# FBXW11 (F-box and WD repeat domain containing 11) in Gallus gallus [A0A8V0YDJ9]

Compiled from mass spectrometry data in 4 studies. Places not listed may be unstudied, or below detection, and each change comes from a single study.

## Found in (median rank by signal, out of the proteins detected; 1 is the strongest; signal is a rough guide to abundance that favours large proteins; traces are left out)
DT40 cells — no. 2800 of 6100 (1 study)
bursa of Fabricius (Gallus gallus with Reticuloendotheliosis virus) — no. 2900 of 5600 (1 study)
chondrogenic micromass culture — no. 3900 of 5900 (1 study)

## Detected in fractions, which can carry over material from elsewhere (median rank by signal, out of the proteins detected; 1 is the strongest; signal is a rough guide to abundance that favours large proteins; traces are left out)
DT40 cells, chromatin — no. 1100 of 4200 (1 study)